**Rhizobium favelukesii rpsG (30S ribosomal protein S7) [W6R7H5]**

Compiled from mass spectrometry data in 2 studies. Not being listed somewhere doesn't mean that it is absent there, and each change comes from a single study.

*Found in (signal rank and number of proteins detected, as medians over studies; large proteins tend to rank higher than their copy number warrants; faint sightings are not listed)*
cultured cells	no. 41 of 3300 (1 study)

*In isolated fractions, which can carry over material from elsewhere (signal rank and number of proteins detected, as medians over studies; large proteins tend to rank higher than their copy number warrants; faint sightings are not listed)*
cultured cells, cytosol	no. 43 of 1800 (1 study)
cultured cells, membranes	no. 89 of 2800 (1 study)
cultured cells, culture medium	no. 230 of 1000 (1 study)